# CCDC85C, Coiled-coil domain-containing protein 85C, Homo sapiens

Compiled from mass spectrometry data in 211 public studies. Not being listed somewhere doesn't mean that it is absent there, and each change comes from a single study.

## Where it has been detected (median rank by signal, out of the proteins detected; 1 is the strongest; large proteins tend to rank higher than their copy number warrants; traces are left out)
- D283 Med cells — no. 1800 of 9600 (1 study)
- EBC-1 cells — no. 1700 of 7100 (1 study)
- BeWo b30 cells — no. 1900 of 4000 (1 study)
- colon organoids — no. 2500 of 6800 (1 study)
- bronchial epithelial cells (Homo sapiens with Severe acute respiratory syndrome coronavirus 2) — no. 2600 of 5400 (1 study)
- MAST109 cells — no. 3400 of 8700 (1 study)
- bronchial epithelial cells (Homo sapiens with Severe acute respiratory syndrome-related coronavirus) — no. 2700 of 5400 (1 study)
- BE(2)-C cells — no. 2700 of 5400 (2 studies, 1400 to 4000)
- neural progenitor cells — no. 3300 of 7500 (2 studies, 2600 to 3900)
- skin organoid epidermis — no. 3200 of 7100 (1 study)
- blastocyst — no. 3000 of 5800 (1 study)
- HEK293 Flp-In cells — no. 3700 of 8400 (1 study)
- T24 cells — no. 3100 of 5700 (1 study)
- foreskin fibroblasts — no. 3800 of 9000 (1 study)
- SK-N-BE(2)-C cells — no. 2800 of 4700 (1 study)
- bronchial epithelial cells — no. 3000 of 5500 (1 study)
- luminal progenitor cells — no. 3200 of 5800 (1 study)
- iPSC-derived neural cells — no. 3800 of 8300 (1 study)
- embryoid bodies — no. 3600 of 7200 (1 study)
- Mast97 cells — no. 4000 of 8700 (1 study)
- SW1990 cells — no. 3600 of 7000 (1 study)
- hESC-derived organoids — no. 3700 of 7200 (1 study)
- cancer cell lines — no. 3600 of 6900 (2 studies, 3000 to 4300)
- iPSC-derived retinal pigment epithelium — no. 3800 of 7600 (1 study)
- trophoblast stem cells — no. 2900 of 4400 (1 study)
- SNU-C5 cells (Homo sapiens with Escherichia coli) — no. 4300 of 9100 (1 study)
- SNU-C5 cells — no. 4000 of 8000 (1 study)
- stem cell-derived islets — no. 3100 of 4700 (1 study)
- iPSC-derived cardiomyocytes — no. 4100 of 8500 (2 studies, 3500 to 4700)
- ARPE-19 cells — no. 4100 of 8300 (1 study)
- Huh7 cells — no. 4500 of 9800 (3 studies, 4000 to 7100)
- SaOS-2 cells — no. 3900 of 7000 (1 study)
- MCF-7 cells — no. 4000 of 7300 (8 studies, middle half 3200 to 4200)
- HAP1 cells — no. 4000 of 7200 (7 studies, 3200 to 5600)
- SH-SY5Y cells — no. 4500 of 9000 (6 studies, 3200 to 5700)
- LNCaP AI cells — no. 3900 of 6700 (1 study)
- cerebral organoids — no. 3800 of 6500 (2 studies, 3800 to 3900)
- HEK293T cells — no. 4100 of 7200 (19 studies, middle half 3400 to 4600)
- KCNR cells — no. 4500 of 8700 (1 study)
- Flp-In 293 cells — no. 4200 of 7700 (1 study)
- colorectal cancer organoids — no. 3800 of 6200 (1 study)
- VCaP cells — no. 4100 of 7100 (1 study)
- HaCaT cells — no. 4500 of 8400 (3 studies, 3800 to 5200)
- PNT1A cells — no. 3600 of 5300 (1 study)
- BT-20 cells — no. 4500 of 8100 (1 study)
- PC-3 cells — no. 4200 of 7000 (2 studies, 4100 to 4300)
- HEK293 cells — no. 4300 of 7500 (16 studies, middle half 3100 to 4800)
- MDA-MB-231 cells — no. 4200 of 6800 (6 studies, 3500 to 6100)
- HaCaT cells (Homo sapiens with Human alphaherpesvirus 1) — no. 4100 of 6600 (1 study)
- LNCaP cells — no. 4500 of 7800 (2 studies, 4200 to 4700)
- SKOV3-IP1 cells — no. 4000 of 6300 (1 study)
- NB1 cells — no. 4700 of 8300 (2 studies, 3800 to 5500)
- T-REx-293 cells — no. 4800 of 8900 (1 study)
- retinal pigment epithelium — no. 4300 of 7100 (1 study)
- embryonic stem cells — no. 4800 of 9000 (3 studies, 3900 to 4900)
- MCF7 and T47D cells — no. 4400 of 7400 (1 study)
- SW620 cells — no. 4600 of 7900 (1 study)
- HCT116 cells — no. 4400 of 7400 (5 studies, 3600 to 7200)
- U2OS cells — no. 4700 of 8300 (4 studies, 3800 to 5600)
- SW480 cells — no. 4700 of 8200 (4 studies, 4100 to 5700)
- liver spheroids — no. 4000 of 5900 (1 study)
- HMC3 cells — no. 4700 of 8100 (2 studies, 3800 to 5600)
- A549 cells — no. 4900 of 8600 (2 studies, 4500 to 5200)
- prostate cancer cells — no. 5200 of 9600 (1 study)
- BLM cells — no. 4700 of 7700 (1 study)
- A549 cells (Homo sapiens with Influenza A virus) — no. 5000 of 8800 (2 studies, 4800 to 5200)
- iPSC-derived neurons — no. 4500 of 6900 (3 studies, 1900 to 4600)
- TIG-3 cells — no. 4400 of 6700 (1 study)
- GP2d cells — no. 4300 of 6200 (1 study)
- Flp-In T-REx 293 cells — no. 4900 of 8300 (1 study)
- trophectoderm-like cells — no. 5000 of 8600 (1 study)
- NCI-H1975 cells — no. 4800 of 7900 (1 study)
- MFM223 and MDA-MB-231 cells — no. 4600 of 6900 (1 study)
- RKO cells — no. 4800 of 7400 (1 study)
- OECM-1 cells — no. 4600 of 6700 (1 study)
- JJN-3 cells — no. 5200 of 8400 (1 study)
- induced pluripotent stem cells — no. 5000 of 8000 (5 studies, 4400 to 6000)
- MCF10A cells — no. 4800 of 7400 (3 studies, 3800 to 6400)
- induced neurons — no. 5300 of 8700 (2 studies, 4800 to 5700)
- Calu-3 cells (Homo sapiens with Severe acute respiratory syndrome coronavirus 2) — no. 4900 of 7400 (1 study)
- LPS141 cells — no. 4600 of 6600 (1 study)
- HT-1080 cells — no. 5400 of 8900 (1 study)
- SK-N-BE(2) cells — no. 5000 of 7600 (1 study)
- HepG2 cells — no. 5100 of 8000 (6 studies, 2300 to 6000)
- NCI-H660 cells — no. 5600 of 9500 (1 study)
- iPSC-derived neuronal cells — no. 5100 of 7600 (1 study)
- HT-29 cells — no. 5100 of 7500 (1 study)
- iPSC-derived astrocytes (Homo sapiens with JC polyomavirus) — no. 5100 of 7600 (1 study)
- kidney tubular epithelial cells — no. 5600 of 9200 (1 study)
- A2780 cells — no. 5100 of 7600 (2 studies, 5000 to 5200)
- LS1034 cells — no. 5200 of 7900 (1 study)
- KBM-7 cells — no. 5100 of 7500 (1 study)
- head and neck squamous cell carcinoma tumor — no. 5700 of 9200 (1 study)
- A431 cells — no. 5300 of 7900 (1 study)
- T-ALL cells — no. 5200 of 7500 (1 study)
- NCI-H2030 cells — no. 5400 of 7900 (1 study)
- PANC-1 cells — no. 5400 of 7800 (1 study)
- Merkel cell carcinoma xenograft tumor (Homo sapiens with Mus musculus) — no. 6400 of 11000 (1 study)
- Jurkat cells — no. 5700 of 8400 (3 studies, 5100 to 6000)
- LS180 cells — no. 6900 of 11000 (1 study)
- 1321N1 cells — no. 7400 of 11000 (1 study)
- MDA-MB-468 cells — no. 7500 of 11000 (1 study)

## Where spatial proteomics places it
- nucleus (UniProt gives cell junction and tight junction) — CFBE41o- cells
- cytosol (UniProt gives cell junction and tight junction) — NCI-H727 cells
- cytosol, including cytoskeleton (UniProt gives cell junction and tight junction) — HCC827 cells
- plasma membrane — HEK293 cells

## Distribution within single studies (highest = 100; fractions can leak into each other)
- bone cancer cell lines 100, prostate cancer cell lines 89, ovary cancer cell lines 74, biliary tract cancer cell lines 71, down to kidney cancer cell lines 30
- embryoid bodies 100, induced pluripotent stem cells 43, foreskin fibroblasts 21
- NALM-16 cells 100, PF-382 cells 85, MHH-CALL-2 cells 80, DND-41 cells 79, down to COG-LL-394h cells 11
- HEK293T cells 100, CAL-33 cells 58, SK-N-AS cells 39, Jurkat cells 29
- SNU-182 cells 100, PH5CH hepatocytes 86, Huh7 cells 52, HuH-6 cells 51, down to SNU-387 cells 6
- MCF7 cells 100, LPS141 cells 56, BLM cells 47, NCI-H1975 cells 47, down to SK-MEL-2 cells 15
- PH5CM-LTb1 cells 100, SNU-182 cells 95, PH5CH cells 81, PH5CH-LTm cells 76, down to SNU-387 cells 6

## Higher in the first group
- cultured human brain endothelial cells | interferon gamma vs untreated | 2× (n=3)
- primary normal human bronchial epithelial cells (NHBE) grown in culture | SARS-CoV-2 infection vs mock, both vehicle-treated | 1.5× (n=6)
- human clear cell renal cell carcinoma (ccRCC) cell line cells | STBD1 siRNA knockdown vs control siRNA | 1.6× (n=3)
- embryoid bodies differentiated from human hi12 iPSCs vs human hi12 induced pluripotent stem cells | embryoid bodies vs iPSCs | 2.3× (n=3)
- human HEK293 Flp-In T-REx cells | ATP5MG-tFT expression vs no fusion protein | quantified only in ATP5MG-tFT (n=4)
- H9 human embryonic stem cells differentiating into induced neurons by NGN2 induction | day 1 vs day 0 of neuronal differentiation | 3.1× (n=2)
- H9 human embryonic stem cells differentiating into induced neurons by NGN2 induction | day 2 vs day 0 of neuronal differentiation | 4× (n=2)
- H9 human embryonic stem cells differentiating into induced neurons by NGN2 induction | day 4 vs day 0 of neuronal differentiation | 2.3× (n=2)
- H9 human embryonic stem cells differentiating into induced neurons by NGN2 induction | day 6 vs day 0 of neuronal differentiation | 2.4× (n=2); this study has 3 more such comparisons
- human induced pluripotent stem cells 201B7 vs human dermal fibroblasts HDF1388 in culture | iPSC 201B7 vs parental dermal fibroblasts | quantified only in iPSC (n=3)
- human induced pluripotent stem cells differentiated into keratinocytes in culture | day 17 of differentiation vs day 0 | 1.8× (n=5)
- human KOLF2.1J iPSCs differentiated into neurons in culture | day 10 of neuronal differentiation vs undifferentiated iPSCs | 1.6× (n=5)
- left ventricular myocardial tissue of human adults | aortic valve stenosis vs mitral valve regurgitation | 3.2× (n=17)
- human LNCaP prostate cancer cells vs human RWPE-1 benign prostate epithelial cells | LNCaP prostate cancer cells vs benign RWPE-1 cells, both in MEM | 1.6× (n=3)
- early-stage non-small cell lung cancer tumours | large cell neuroendocrine carcinoma vs adenocarcinoma | 1.5× (n=10)
- human PANC-1 pancreatic cancer cells | RMC-7977 (168 h) vs DMSO | 2.3× (n=3)
- human ReNcell neural stem cells differentiated into neurons | day 3 vs day 0 of neuronal induction, 2D culture | 2× (n=2)
- human ReNcell neural stem cells differentiated into neurons | day 8 vs day 0 of neuronal induction, 2D culture | 2.1× (n=2)
- human ReNcell neural stem cells differentiated into neurons | day 18 vs day 0 of neuronal induction, 2D culture | 1.5× (n=2)
- human ReNcell neural stem cells differentiated into neurons | day 3 vs day 0 of neuronal induction, 3D culture | 1.9× (n=2); this study has 2 more such comparisons
- human induced pluripotent stem cell-derived retinal pigment epithelium monolayers | 48 h after enzymatic dissociation vs undissociated monolayer | 1.4× (n=3)
- human SH-SY5Y neuroblastoma cells | differentiated vs undifferentiated, wild type | quantified only in Diff WT (n=3)

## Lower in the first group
- human A549-ACE2 cells | SARS-CoV-2 infection (24 h) vs mock | 1.9× (n=4)
- human neural stem cells differentiated in culture for 14 days vs human neural stem cells in culture | 14 days of differentiation (PBS) vs undifferentiated | 1.6× (n=3)
- human HCC827 lung adenocarcinoma cells | gefitinib-resistant HCC827/GR vs parental HCC827 | 1.7× (n=3)
- human HCT116 cells | indisulam (24 h) vs DMSO | 2.1× (n=6)
- human HEK293 cells | ATP5F1B knockout vs wild type | 2× (n=3)
- human HEK293 cells | SDHA knockout vs control | 2× (n=3)
- human HEK293 wild-type cells | hypoxia (1% O2, 1 week) vs normoxia (21% O2) | 1.9× (n=3)
- human HEK cells with inducible His-tagged AFG3L2 | doxycycline-induced AFG3L2 E408Q vs uninduced (DMSO) | 1.6× (n=5)
- human HEK cells with inducible His-tagged SPG7 | doxycycline-induced SPG7 E409Q vs uninduced (DMSO) | 1.7× (n=5)
- human HEK293T cells | chronic heat stress 39 °C for 4 days vs 37 °C, Hsp90α knockout | 1.5× (n=3)
- human HEK293T cells | chronic heat stress 39 °C for 4 days vs 37 °C, Hsp90β knockout | 1.6× (n=3)
- human HEK293T cells | MG132 vs DMSO in complete medium | 1.6× (n=4)
- human HEK293T cells | MG132 vs DMSO in cysteine-free medium | 1.6× (n=4)
- human HMC3 microglial cells | narciclasine (24 h) vs DMSO | 2.4× (n=3)
- human HMC3 microglial cells | Torin2 (24 h) vs DMSO | 2.7× (n=3)
- human HT-1080 fibrosarcoma cells | RSL3 vs vehicle (DMSO) | 1.4× (n=3)
- human HT29 colorectal cancer cells | PHD2 and GSTP1 double knockout vs control | 2.3× (n=3)
- proliferative early-passage human IMR90 lung fibroblasts | Inflachromene (5 days) vs untreated | 2.3× (n=3)
- proliferative early-passage human IMR90 lung fibroblasts | serum starvation (0.01% FBS, 1 day) vs complete medium | 1.8× (n=3)
- proliferative early-passage human IMR90 lung fibroblasts | hydrogen peroxide (2 h, lysed 24 h later) vs untreated | 2.1× (n=3)
- human Ff-I01 iPSCs differentiated into hepatocyte-like cells in 2D culture | day 13 of differentiation vs day 0 iPSCs | 1.4× (n=3)
- human Ff-I01 iPSCs differentiated into hepatocyte-like cells in 2D culture | day 17 of differentiation vs day 0 iPSCs | 2.1× (n=2)
- human Ff-I01 iPSCs differentiated into hepatocyte-like cells in 2D culture | day 21 of differentiation vs day 0 iPSCs | 1.5× (n=3)
- human K029A melanoma cells | pitavastatin (24 h) vs DMSO, in BRAF-inhibitor resistant cells | 1.5× (n=3)
- NP-40-soluble proteins of human K562 cells | heat shock (0 h recovery) vs mock shock | 1.6× (n=3)
- human LNCaP cells | compound T (48 h) vs DMSO | 2.2× (n=3)
- human MCF-7 breast cancer cells FACS-sorted from 3D spheroids | co-culture with neural progenitor cells vs spheroids alone | 1.5× (n=4)
- human MDA-MB-231 triple-negative breast cancer cells | radioresistant vs parental (radiosensitive) | 2.1× (n=3)
- human MIA PaCa-2 pancreatic cancer cells | JPH203 vs untreated | 1.4× (n=3)
- human OMM2.5 uveal melanoma cells expressing Cas9 with a doxycycline-inducible CDS2 sgRNA | doxycycline-induced CDS2 knockout vs DMSO vehicle | 1.5× (n=3)
- pancreatic cells differentiated in vitro from human embryonic stem cell line HUES8 | day 59 duct-like organoids vs day 13 pancreatic progenitors | 1.7× (n=3)
- human PaTu-8902 pancreatic cancer cells | 5 uM brequinar (24 h) vs DMSO | 1.5× (n=3)
- human PaTu-8902 pancreatic cancer cells | 5 uM brequinar (7 days) vs DMSO | 1.6× (n=3)
- human PC3 cells | compound T (48 h) vs DMSO | 2.4× (n=3)
- human SH-SY5Y neuroblastoma cells | differentiation for 10 days vs undifferentiated, wild type | 2× (n=3)
- human SW1222 colorectal cancer cells | hypoxia vs normoxia, both at pH 7.4 | 1.6× (n=3)
- human SW620 colorectal adenocarcinoma cells vs human SW480 colorectal adenocarcinoma cells | SW620 vs SW480 cells | 1.3× (n=3)
- human U2OS osteosarcoma cells | Nutlin-3a (24 h) vs DMSO, in parental cells | 1.7× (n=10)
- human VL-17A cells (HepG2 derivative overexpressing alcohol dehydrogenase and CYP2E1) | 100 mM ethanol for 48 h vs untreated | 1.6× (n=5)
- human WERI-RB1 retinoblastoma cells | etoposide-resistant WERI-ETOR vs parental WERI-RB1 | 1.7× (n=5)

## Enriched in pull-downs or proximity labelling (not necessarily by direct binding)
- anti-FLAG pull-downs from human 293FT cells | FLAG-SPSB1 pull-down vs empty vector pull-down | quantified only in SPSB1 bait (n=4)
- anti-FLAG pull-downs from human BT-16 atypical teratoid rhabdoid tumor cells | 3xFLAG-AMBRA1 pull-down vs 3xFLAG alone, both with pevonedistat | 3.4× (n=5)
- BioID streptavidin pull-downs of BirA*-GR from human Flp-In T-REx 293 cells vs streptavidin pull-downs of BirA* control from human Flp-In T-REx 293 cells | BirA*-GR pull-down vs BirA* alone, both vehicle-treated | 23× (n=2)
- streptavidin pull-downs of biotinylated proteins from human HEK293 Flp-In T-REx cells carrying BirA*-FLAG-HDLBP | BirA*-FLAG-HDLBP induced (doxycycline) vs uninduced, both with biotin | quantified only in HDLBP BioID (n=2)
- GFP-Trap pull-downs from human HEK293 cells overexpressing EGFP-tagged constructs | EGFP-MAST1 truncation mast27 pull-down vs EGFP alone | 12× (n=3)
- GFP-Trap pull-downs from human HEK293 cells overexpressing EGFP-tagged constructs | EGFP-MAST1 truncation mast116 pull-down vs EGFP alone | 15× (n=3)
- GFP-Trap pull-downs from human HEK293 cells overexpressing EGFP-tagged constructs | EGFP-MAST1 truncation mast168 pull-down vs EGFP alone | 12× (n=3)
- pull-downs from the nuclear fraction of DSP-crosslinked human HEK293-F cells | anti-CCT3 IP vs mock IgG IP, nuclear fraction | quantified only in nucleus CCT3 (n=4)
- NeutrAvidin pull-downs of biotinylated proteins from human HEK293T cells expressing mitochondria-targeted BioID2 fusions | active ARL5B (Q70L) bait vs BioID2 alone | 3.6× (n=3)
- anti-FLAG pull-downs from human HEK293T cells | PPP1CA-FLAG pull-down (non-targeting siRNA) vs empty FLAG vector | quantified only in PPP1CA siCTRL (n=3)
- anti-FLAG pull-downs from human HEK293T cells | PPP1CA-FLAG pull-down (URI1 siRNA) vs empty FLAG vector | quantified only in PPP1CA siURI1 (n=3)
- streptavidin pull-downs from human HEK293T cells transiently expressing BirA* fusion proteins | BirA*-LSD1 pull-down vs BirA*-NLS | 3.6× (n=3)
- streptavidin pull-downs from human HEK293T cells transiently expressing BirA* fusion proteins | HDAC1-BirA* pull-down vs BirA*-NLS | 2.5× (n=3)
- streptavidin pull-downs from human HEK293T cells transiently expressing BirA* fusion proteins | BirA*-CoREST1 pull-down vs BirA*-NLS | 2.5× (n=3)
- streptavidin pull-downs from human HEK293T cells transiently expressing BirA* fusion proteins | BirA*-PHF21A pull-down vs BirA*-NLS | 2.9× (n=3)
- anti-GFP pull-downs from human HEK293T cells transiently expressing GFP-fusion proteins | GFP-TRIB2 pull-down vs GFP alone | 4× (n=3)
- streptavidin pull-downs from human HEK293T (Flp-In T-REx 293) cells with tetracycline-induced expression of the biotin ligase BirA*, grown with biotin | PSMA4-BirA* pull-down vs BirA* alone | 2.8× (n=4)
- streptavidin pull-downs from human HEK293T (Flp-In T-REx 293) cells with tetracycline-induced expression of the biotin ligase BirA*, grown with biotin | PSMC2-BirA* pull-down vs BirA* alone | 4.2× (n=4)
- streptavidin pull-downs of biotinylated proteins from human HEK293T cells | APEX2-HspB2 with equimolar HspB3 vs APEX2-NLS control | 2.5× (n=2)
- BioID streptavidin pull-downs from human HEK293T cells | TRMT112-BirA* pull-down vs BirA* alone | 2.8× (n=5)
- streptavidin pull-downs of APEX2-labelled proteins from doxycycline-induced human HEK293T cells expressing APEX2 fusion constructs | wild-type TTP-APEX2 pull-down vs GFP-APEX2 control | 2× (n=3)
- BioID2 streptavidin pull-downs from human HEK293T cells | BioID2-LRRK2 pull-down vs BioID2 tag alone | 6.3× (n=9)
- streptavidin pull-downs from human Hep3B hepatocellular carcinoma cells expressing doxycycline-induced BirA-tagged proteins | BirA-alpha-catenin pull-down vs BirA empty vector | quantified only in BirA-CTNNA1 (n=4)
- streptavidin pull-downs from human HLF hepatocellular carcinoma cells expressing doxycycline-induced BirA-tagged proteins | BirA-alpha-catenin pull-down vs BirA empty vector | quantified only in BirA-CTNNA1 (n=3)
- streptavidin BioID pull-downs from human LX-2 hepatic stellate cells | BirA-YAP pull-down vs BirA empty | 45× (n=3)
- streptavidin BioID pull-downs from human LX-2 hepatic stellate cells | BirA-TAZ pull-down vs BirA empty | 46× (n=3)

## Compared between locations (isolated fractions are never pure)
- Homo sapiens CD4+ T cells | nucleus vs cytosol, resting cells | 1.6× lower (n=3)
- Homo sapiens | HepG2 cells vs PH5CH hepatocytes | 1.8× lower (n=3)
- Homo sapiens | HLE cells vs PH5CH hepatocytes | 8.5× lower (n=3)
- human neural stem cells | nucleus vs cytosol | 1.9× higher (n=4)

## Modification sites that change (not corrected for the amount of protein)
- S179 phosphorylation (A6NKD9): human DLD-1 cells | 10% serum (10 min) vs untreated | 58× lower (n=4)
- S179 phosphorylation (A6NKD9): human HaCaT cells | 10% serum (10 min) vs untreated | 2.3× higher (n=4)
- S179 phosphorylation (A6NKD9): human HepG2 cells | 10% serum (10 min) vs untreated | 1100× lower (n=4)
- S179 phosphorylation (A6NKD9): human MIA PaCa-2 cells | 10% serum (10 min) vs untreated | 150× lower (n=4)
- S206 phosphorylation (A6NKD9): human HaCaT cells | 10% serum (10 min) vs untreated | 66× lower (n=4)
- S216 phosphorylation (A6NKD9): human HepG2 cells | 10% serum (10 min) vs untreated | 5.2× higher (n=4)
- S246 phosphorylation (A6NKD9): human A549-ACE2 cells | SARS-CoV-2 infection (24 h) vs mock | 2× lower (n=3)
- S246 phosphorylation (A6NKD9): human ACHN kidney cancer cells with RICTOR shRNA vs human ACHN kidney cancer cells with scrambled shRNA | RICTOR shRNA vs scrambled shRNA, both not irradiated | 2.4× lower (n=4)
- S246 phosphorylation (A6NKD9): human DLD-1 cells | 10% serum (10 min) vs untreated | 2.4× lower (n=4)
- S246 phosphorylation (A6NKD9): left ventricle myocardium of adult humans | advanced heart failure vs non-failing control | 1.9× lower (n=8)
- S246 phosphorylation (A6NKD9): human OVCAR5 ovarian cancer cells | cisplatin for 24 h vs untreated, V5-CT45 cells | 2.8× lower (n=4)
- S246 phosphorylation (A6NKD9): human RPE1 epithelial cells | DYRK1B-SFB overexpression (doxycycline, 36 h) vs DYRK1B control line | 1.6× higher (n=2)
- S246 phosphorylation (A6NKD9): human SW837 colorectal cancer cells | MRTX1257 (72 h) vs DMSO | 1.3× lower (n=4)
- S258 phosphorylation (A6NKD9): human ML-1 cells | 10% serum (10 min) vs untreated | 3.6× lower (n=4)
- S293 phosphorylation (A6NKD9): human HaCaT cells | 10% serum (10 min) vs untreated | 3.6× lower (n=4)
- S411 phosphorylation (A6NKD9): human D425 medulloblastoma cells | Prostetin (250 nM, 1 h) vs DMSO, both stimulated with bFGF | 1.4× lower (n=3)
- T269 phosphorylation (A6NKD9): human DLD-1 cells | 10% serum (10 min) vs untreated | 66× higher (n=4)
- T269 phosphorylation (A6NKD9): human HepG2 cells | 10% serum (10 min) vs untreated | 56× higher (n=4)
- Y270 phosphorylation (A6NKD9): human DLD-1 cells | 10% serum (10 min) vs untreated | 92× higher (n=4)
- Y270 phosphorylation (A6NKD9): human HepG2 cells | 10% serum (10 min) vs untreated | 42× higher (n=4)